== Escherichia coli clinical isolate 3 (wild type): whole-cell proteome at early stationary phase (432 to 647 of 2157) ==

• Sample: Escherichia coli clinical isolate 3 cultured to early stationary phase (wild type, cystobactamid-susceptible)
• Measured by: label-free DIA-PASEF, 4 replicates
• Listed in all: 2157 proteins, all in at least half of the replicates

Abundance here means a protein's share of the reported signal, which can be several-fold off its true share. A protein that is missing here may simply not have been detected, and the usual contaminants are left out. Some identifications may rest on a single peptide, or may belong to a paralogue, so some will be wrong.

• rsuA — 450 ppm
• hupB — 440 ppm
• ytfJ — 440 ppm
• btuE — 440 ppm
• carB — 440 ppm
• lipB — 440 ppm
• ydhF — 440 ppm
• ilvC — 440 ppm
• hcxB — 430 ppm
• ligA — 430 ppm
• coaD — 430 ppm
• thrS — 420 ppm
• bfr — 420 ppm
• zwf — 420 ppm
• uspF — 420 ppm
• narZ — 410 ppm
• hchA — 410 ppm
• yoaB — 410 ppm
• yhgF — 410 ppm
• guaC — 400 ppm
• glmU — 400 ppm
• asnS — 400 ppm
• menB — 390 ppm
• cyoA — 390 ppm
• tpx — 390 ppm
• seqA — 390 ppm
• dcp — 390 ppm
• mdoD — 390 ppm
• yhhM — 390 ppm
• pepA — 390 ppm
• wzzE — 390 ppm
• rep — 390 ppm
• lptE — 380 ppm
• pepD — 380 ppm
• ydiH — 380 ppm
• ydiO — 380 ppm
• gcvH — 380 ppm
• grxB — 380 ppm
• yibL — 380 ppm
• yhhA — 380 ppm
• galM — 380 ppm
• sdaB — 370 ppm
• mukB — 370 ppm
• accC — 370 ppm
• letB — 370 ppm
• frmA — 370 ppm
• dosP — 370 ppm
• hupA — 370 ppm
• gdhA — 370 ppm
• thrA — 370 ppm
• tgt — 370 ppm
• aceB — 370 ppm
• zapG — 370 ppm
• hyaA — 360 ppm
• plsB — 360 ppm
• glyA — 360 ppm
• nuoB — 360 ppm
• guaB — 360 ppm
• pntB — 360 ppm
• pspB — 360 ppm
• yeeZ — 360 ppm
• osmC — 360 ppm
• ubiC — 360 ppm
• acs — 360 ppm
• sspB — 350 ppm
• hflK — 350 ppm
• fur — 350 ppm
• frsA — 350 ppm
• yccJ — 350 ppm
• ybfF — 340 ppm
• bisC — 340 ppm
• rlmI — 340 ppm
• ycaR — 340 ppm
• dcyD — 340 ppm
• upp — 340 ppm
• treA — 340 ppm
• uspE — 340 ppm
• murG — 340 ppm
• ispE — 340 ppm
• kdsB — 330 ppm
• patA — 330 ppm
• speB — 330 ppm
• hyaE — 330 ppm
• ispF — 330 ppm
• nrdD — 330 ppm
• nagB — 330 ppm
• fldA — 330 ppm
• ompC — 330 ppm
• pliG — 330 ppm
• fadI — 320 ppm
• erfK — 320 ppm
• add — 320 ppm
• ftsA — 320 ppm
• coaBC — 320 ppm
• uvrA — 320 ppm
• amiC — 320 ppm
• yhhW — 320 ppm
• ppc — 310 ppm
• eda — 310 ppm
• pstB — 310 ppm
• trmB — 310 ppm
• ynhG — 310 ppm
• chrR — 310 ppm
• ybhG — 310 ppm
• fecA — 310 ppm
• acrA — 310 ppm
• ackA — 300 ppm
• ytfQ — 300 ppm
• yhfG — 300 ppm
• ydcF — 300 ppm
• ftsY — 300 ppm
• ybaK — 300 ppm
• potA — 300 ppm
• moeA — 300 ppm
• murI — 300 ppm
• kdsD — 300 ppm
• ftsK — 300 ppm
• lldD — 300 ppm
• ghrB — 300 ppm
• appA — 300 ppm
• gntR — 300 ppm
• minD — 300 ppm
• ycdX — 300 ppm
• glnQ — 300 ppm
• pyrE — 300 ppm
• dppA — 300 ppm
• glk — 300 ppm
• atpC — 300 ppm
• gutQ — 300 ppm
• argS — 300 ppm
• truB — 300 ppm
• cysQ — 300 ppm
• treC — 300 ppm
• hemC — 300 ppm
• yibA — 300 ppm
• rpoZ — 300 ppm
• folP — 290 ppm
• roxA — 290 ppm
• oxyR — 290 ppm
• obgE — 290 ppm
• potD — 290 ppm
• pgi — 290 ppm
• parC — 290 ppm
• asnB — 290 ppm
• yfiF — 290 ppm
• hxpA — 290 ppm
• rsmC — 290 ppm
• otsA — 290 ppm
• pyrG — 290 ppm
• ygfX — 290 ppm
• lsrF — 290 ppm
• glsA1 — 290 ppm
• uspD — 280 ppm
• relA — 280 ppm
• galR — 280 ppm
• yeeN — 280 ppm
• dacA — 280 ppm
• nagA — 280 ppm
• pxpC — 280 ppm
• garR — 280 ppm
• hscA — 280 ppm
• yhbS — 280 ppm
• fucI — 280 ppm
• hyfG — 280 ppm
• uup — 270 ppm
• glpC — 270 ppm
• yccU — 270 ppm
• clpA — 270 ppm
• secA — 270 ppm
• bglA — 270 ppm
• argG — 270 ppm
• moaC — 270 ppm
• yeaY — 270 ppm
• hinT — 260 ppm
• metE — 260 ppm
• yjdI — 260 ppm
• yggS — 260 ppm
• darP — 260 ppm
• xthA — 260 ppm
• dld — 260 ppm
• fumB — 260 ppm
• ydfZ — 260 ppm
• pepN — 260 ppm
• miaA — 260 ppm
• mtlD — 260 ppm
• modF — 260 ppm
• aat — 260 ppm
• proC — 260 ppm
• truA — 260 ppm
• lptD — 260 ppm
• yajO — 260 ppm
• proXp-y — 260 ppm
• trmH — 260 ppm
• rpe — 260 ppm
• aroB — 250 ppm
• nsrR — 250 ppm
• rnc — 250 ppm
• ruvB — 250 ppm
• narL — 250 ppm
• folA — 250 ppm
• hisS — 250 ppm
• glnG — 250 ppm
• dtd — 250 ppm
• nrdA — 250 ppm
• yfgM — 250 ppm
• creA — 250 ppm
• cysE — 250 ppm
• sufB — 250 ppm
• ppiD — 250 ppm
• pdxH — 250 ppm
• pepE — 250 ppm
• rsmH — 250 ppm
• galS — 250 ppm
• fliA — 250 ppm
• sthA — 240 ppm
• cytR — 240 ppm